## Macaca fascicularis EGM_06680 – Ras-related protein Rab-14 [A0A8J8XWB7]

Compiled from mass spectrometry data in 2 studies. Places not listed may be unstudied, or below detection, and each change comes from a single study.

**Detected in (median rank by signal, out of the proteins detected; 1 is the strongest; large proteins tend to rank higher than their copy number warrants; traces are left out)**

• cerebral cortex — no. 300 of 5300 (1 study)
• spinal cord — no. 370 of 5200 (1 study)
• liver — no. 1000 of 4300 (1 study)